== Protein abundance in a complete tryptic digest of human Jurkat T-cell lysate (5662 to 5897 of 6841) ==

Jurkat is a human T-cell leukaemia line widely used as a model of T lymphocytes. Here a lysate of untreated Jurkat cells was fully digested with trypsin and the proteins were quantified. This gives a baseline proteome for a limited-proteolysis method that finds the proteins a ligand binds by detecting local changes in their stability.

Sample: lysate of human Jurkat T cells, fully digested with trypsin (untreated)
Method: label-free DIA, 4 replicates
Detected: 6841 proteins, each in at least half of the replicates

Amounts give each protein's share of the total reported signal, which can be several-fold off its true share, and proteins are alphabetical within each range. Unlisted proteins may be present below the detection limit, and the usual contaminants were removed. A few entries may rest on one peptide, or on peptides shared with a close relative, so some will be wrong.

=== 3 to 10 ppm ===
AFG2-interacting ribosome maturation factor (AIRIM); Microtubule organization protein AKNA (AKNA); Aldo-keto reductase family 1 member C2 (AKR1C2); RAC-gamma serine/threonine-protein kinase (AKT3); Ankyrin repeat domain-containing protein 27 (ANKRD27); AP-4 complex subunit epsilon-1 (AP4E1); Gamma-secretase subunit APH-1A (APH1A); Rho GTPase-activating protein 5 (ARHGAP5); Rho guanine nucleotide exchange factor 12 (ARHGEF12); ADP-ribosylation factor-like protein 13B (ARL13B); Armadillo-like helical domain containing protein 1 (ARMH1); Aspartyl/asparaginyl beta-hydroxylase (ASPH); Cyclic AMP-dependent transcription factor ATF-7 (ATF7); Phospholipid-transporting ATPase IH (ATP11A); BBSome complex member BBS7 (BBS7); BCL11 transcription factor A (BCL11A); Bridging integrator 3 (BIN3); Baculoviral IAP repeat-containing protein 2 (BIRC2); BTB/POZ domain-containing protein 9 (BTBD9); Mitotic checkpoint serine/threonine-protein kinase BUB1 (BUB1); Cell adhesion molecule 4 (CADM4); Girdin (CCDC88A); Coiled-coil domain-containing protein 90B, mitochondrial (CCDC90B); Cyclin-C (CCNC); Early activation antigen CD69 (CD69); M-phase inducer phosphatase 2 (CDC25B); Sororin (CDCA5).
Cyclin-dependent kinase 16 (CDK16); Centromere protein K (CENPK); Centromere protein L (CENPL); Centrosome-associated protein CEP250 (CEP250); Centrosomal protein of 78 kDa (CEP78); MICOS complex subunit MIC25 (CHCHD6); Carbohydrate sulfotransferase 11 (CHST11); Claspin (CLSPN); Metal transporter CNNM3 (CNNM3); Protein cordon-bleu (COBL); EF-hand calcium-binding domain-containing protein 4B (CRACR2A); DDB1- and CUL4-associated factor 10 (DCAF10); DDB1- and CUL4-associated factor 13 (DCAF13); Phospholipase DDHD1 (DDHD1); DnaJ homolog subfamily C member 1 (DNAJC1); DNA (cytosine-5)-methyltransferase 3A (DNMT3A); Docking protein 1 (DOK1); Dihydropyrimidinase-related protein 3 (DPYSL3); Desmoglein-2 (DSG2); Dual specificity protein phosphatase 23 (DUSP23); Transcription factor E2F1 (E2F1); Transcription factor E2F2 (E2F2); EEIG family member 2 (EEIG2); ER membrane protein complex subunit 8 (EMC8); Structure-specific endonuclease subunit EME1 (EME1); Enhancer of polycomb homolog 2 (EPC2); DNA excision repair protein ERCC-6 (ERCC6).
Erlin-2 (ERLIN2); Electron transfer flavoprotein-ubiquinone oxidoreductase, mitochondrial (ETFDH); Protein FAM76A (FAM76A); Protein FAM83D (FAM83D); FIGNL1-interacting regulator of recombination and mitosis (FIRRM); Forkhead box protein J2 (FOXJ2); Forkhead box protein O3 (FOXO3); GA-binding protein subunit beta-2 (GABPB2); GON-4-like protein (GON4L); Golgi SNAP receptor complex member 2 (GOSR2); Glypican-1 (GPC1); GrpE protein homolog 2, mitochondrial (GRPEL2); Gametocyte-specific factor 1 (GTSF1); DNA helicase B (HELB); Homeobox-containing protein 1 (HMBOX1); Inactive hydroxysteroid dehydrogenase-like protein 1 (HSDL1); Protein HTATIP2 (HTATIP2); Interferon-stimulated 20 kDa exonuclease-like 2 (ISG20L2); T-cell immunomodulatory protein (ITFG1); Integral membrane protein 2B (ITM2B); Inositol 1,4,5-trisphosphate-gated calcium channel ITPR2 (ITPR2); Probable JmjC domain-containing histone demethylation protein 2C (JMJD1C); Protein JTB (JTB); Kelch repeat and BTB domain-containing protein 7 (KBTBD7); BTB/POZ domain-containing protein KCTD7 (KCTD7); Protein KHNYN (KHNYN); Uncharacterized protein KIAA2013 (KIAA2013).
Kinesin-like protein KIF18B (KIF18B); Trans-3-hydroxy-L-proline dehydratase (L3HYPDH); La-related protein 1B (LARP1B); Leukocyte receptor cluster member 8 (LENG8); Lon protease homolog 2, peroxisomal (LONP2); Leucine-rich repeat protein 1 (LRR1); Leucine-rich repeat-containing protein 42 (LRRC42); Mitotic spindle assembly checkpoint protein MAD2B (MAD2L2); Mannosyl-oligosaccharide 1,2-alpha-mannosidase IB (MAN1A2); Alpha-mannosidase 2C1 (MAN2C1); Dual specificity mitogen-activated protein kinase kinase 5 (MAP2K5); Microtubule-associated serine/threonine-protein kinase 3 (MAST3); Mediator of RNA polymerase II transcription subunit 7 (MED7); Mitochondrial fission factor (MFF); Major facilitator superfamily domain-containing protein 10 (MFSD10); Vacuolar fusion protein MON1 homolog A (MON1A); Multiple PDZ domain protein (MPDZ); rRNA methyltransferase 3, mitochondrial (MRM3); Large ribosomal subunit protein bL27m (MRPL27); Large ribosomal subunit protein uL3m (MRPL3); Large ribosomal subunit protein mL51 (MRPL51); Large ribosomal subunit protein mL66 (MRPS18A); Small ribosomal subunit protein mS33 (MRPS33); Myb/SANT-like DNA-binding domain-containing protein 2 (MSANTD2); Mitochondrial fission regulator 1-like (MTFR1L); 5-taurinomethyluridine-[tRNA] synthase subunit MTO1, mitochondrial (MTO1); Protein NATD1 (NATD1).
Nuclear receptor coactivator 2 (NCOA2); Nuclear receptor coactivator 6 (NCOA6); NADH dehydrogenase [ubiquinone] 1 alpha subcomplex subunit 7 (NDUFA7); Sialidase-1 (NEU1); Nitric oxide-associated protein 1 (NOA1); Probable aminopeptidase NPEPL1 (NPEPL1); GATOR1 complex protein NPRL3 (NPRL3); Nuclear receptor-binding protein 2 (NRBP2); U8 snoRNA-decapping enzyme (NUDT16); Nuclear valosin-containing protein-like (NVL); Protein Mis18-beta (OIP5); Paralemmin-1 (PALM); Myomegalin (PDE4DIP); 5-phosphohydroxy-L-lysine phospho-lyase (PHYKPL); E3 SUMO-protein ligase PIAS1 (PIAS1); PRKCA-binding protein (PICK1); Phosphatidylinositol 4-phosphate 3-kinase C2 domain-containing subunit alpha (PIK3C2A); Urokinase plasminogen activator surface receptor (PLAUR); DNA-directed RNA polymerase III subunit RPC4 (POLR3D); Protoporphyrinogen oxidase (PPOX); RelA-associated inhibitor (PPP1R13L); Melanoma antigen preferentially expressed in tumors (PRAME); Protein arginine N-methyltransferase 6 (PRMT6); Ras-related protein Rab-32 (RAB32); Ras-related protein Rab-37 (RAB37); Rab-3A-interacting protein (RAB3IP); DNA repair protein RAD51 homolog 4 (RAD51D).
Ras GTPase-activating protein 3 (RASA3); Ribonucleoprotein PTB-binding 2 (RAVER2); RNA-binding protein 48 (RBM48); Receptor expression-enhancing protein 4 (REEP4); DNA-binding protein RFXANK (RFXANK); Regulatory factor X-associated protein (RFXAP); RANBP2-like and GRIP domain-containing protein 1 (RGPD1); Rho-related GTP-binding protein RhoH (RHOH); E3 ubiquitin-protein ligase RNF25 (RNF25); E3 ubiquitin-protein ligase RNF5 (RNF5); Reticulon-4 receptor-like 2 (RTN4RL2); Splicing factor, arginine/serine-rich 19 (SCAF1); Selenocysteine insertion sequence-binding protein 2 (SECISBP2); Selenoprotein W (SELENOW); Semaphorin-4A (SEMA4A); Swi5-dependent recombination DNA repair protein 1 homolog (SFR1); Signal-induced proliferation-associated 1-like protein 1 (SIPA1L1); MFS-type transporter SLC18B1 (SLC18B1); Long-chain fatty acid transport protein 4 (SLC27A4); Solute carrier family 2, facilitated glucose transporter member 3 (SLC2A3); Solute carrier family 35 member F2 (SLC35F2); Zinc transporter ZIP6 (SLC39A6); Y+L amino acid transporter 2 (SLC7A6); Small integral membrane protein 7 (SMIM7); Protein-lysine N-methyltransferase SMYD4 (SMYD4); U11/U12 small nuclear ribonucleoprotein 48 kDa protein (SNRNP48); Sperm acrosome-associated protein 9 (SPACA9).
SPRY domain-containing protein 3 (SPRYD3); Protein phosphatase Slingshot homolog 2 (SSH2); Serine/threonine-protein kinase 11-interacting protein (STK11IP); Serine/threonine-protein kinase 17A (STK17A); CST complex subunit STN1 (STN1); Transcriptional adapter 1 (TADA1); Transcriptional adapter 3 (TADA3); Protein TANC2 (TANC2); TRAF family member-associated NF-kappa-B activator (TANK); RISC-loading complex subunit TARBP2 (TARBP2); Terminal nucleotidyltransferase 4B (TENT4B); AP-4 complex accessory subunit Tepsin (TEPSIN); Transcription factor Dp-2 (TFDP2); Transcription factor Dp family member 3 (TFDP3); Trans-Golgi network integral membrane protein 2 (TGOLN2); Mitochondrial import inner membrane translocase subunit Tim17-B (TIMM17B); Transmembrane emp24 domain-containing protein 3 (TMED3); DNA topoisomerase 2-binding protein 1 (TOPBP1); Torsin-1A-interacting protein 2, isoform IFRG15 (TOR1AIP2); TraB domain-containing protein (TRABD); Tripartite motif-containing protein 16 (TRIM16); E3 ubiquitin-protein ligase TRIM32 (TRIM32); 18S rRNA aminocarboxypropyltransferase (TSR3); Transcription termination factor 1 (TTF1); Transcription termination factor 2 (TTF2); Ubiquitin-conjugating enzyme E2 J1 (UBE2J1); Protein unc-13 homolog B (UNC13B).
Ubiquinol-cytochrome c reductase complex assembly factor 2 (UQCC2); Upstream stimulatory factor 2 (USF2); Ubiquitin carboxyl-terminal hydrolase 36 (USP36); Vacuolar protein sorting-associated protein 37C (VPS37C); WD repeat-containing protein 35 (WDR35); Protein YIF1A (YIF1A); Endoribonuclease ZC3H12A (ZC3H12A); Zinc finger CCCH domain-containing protein 6 (ZC3H6); Zinc finger CCHC domain-containing protein 17 (ZCCHC17); Zinc finger protein 217 (ZNF217); Zinc finger protein 219 (ZNF219); Zinc finger protein 460 (ZNF460); Protein zyg-11 homolog B (ZYG11B).

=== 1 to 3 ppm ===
Alpha-1,2-mannosyltransferase ALG9 (ALG9); Armadillo-like helical domain-containing protein 3 (ARMH3); Ankyrin repeat and SOCS box protein 6 (ASB6); Queuosine-tRNA galactosyltransferase (B3GNTL1); Caveolae-associated protein 1 (CAVIN1); Centromere protein P (CENPP); NADPH-dependent 3-demethoxyubiquinone 3-hydroxylase, mitochondrial (COQ7); Atypical kinase COQ8B, mitochondrial (COQ8B); Dystroglycan 1 (DAG1); Decapping and exoribonuclease protein (DXO); ETS domain-containing transcription factor ERF (ERF); E3 ubiquitin-protein ligase HERC2 (HERC2); BLOC-3 complex member HPS4 (HPS4); Iron-sulfur cluster co-chaperone protein HscB (HSCB); U3 small nucleolar ribonucleoprotein protein IMP4 (IMP4); KATNB1-like protein 1 (KATNBL1); Protein MCM10 homolog (MCM10); Myosin phosphatase Rho-interacting protein (MPRIP); Peroxisomal biogenesis factor 3 (PEX3); 6-phosphofructo-2-kinase/fructose-2,6-bisphosphatase 3 (PFKFB3).
E3 SUMO-protein ligase PIAS2 (PIAS2); Type 2 phosphatidylinositol 4,5-bisphosphate 4-phosphatase (PIP4P2); Retinoic acid-induced protein 1 (RAI1); Rhomboid domain-containing protein 2 (RHBDD2); Rho family-interacting cell polarization regulator 2 (RIPOR2); E3 ubiquitin-protein ligase RING2 (RNF2); Ribosomal protein S6 kinase alpha-4 (RPS6KA4); Stearoyl-CoA desaturase 5 (SCD5); Endophilin-A3 (SH3GL3); Suppressor of IKBKE 1 (SIKE1); Long-chain fatty acid transport protein 2 (SLC27A2); Transforming growth factor beta-1-induced transcript 1 protein (TGFB1I1); DNA transposase THAP9 (THAP9); tRNA dimethylallyltransferase (TRIT1).